## Sus scrofa VPS8 subunit of CORVET complex (VPS8)

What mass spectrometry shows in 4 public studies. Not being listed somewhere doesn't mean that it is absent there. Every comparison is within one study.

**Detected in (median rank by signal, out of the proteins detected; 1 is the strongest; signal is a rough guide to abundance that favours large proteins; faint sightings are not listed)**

  anterior pituitary cells  #2800 of 6400 (1 study)
  caudate nucleus  #2600 of 5100 (1 study)
  cerebral cortex  #3000 of 4600 (1 study)
  pancreas  #4300 of 6900 (1 study)
  pancreatic ductal organoids  #4700 of 8300 (1 study)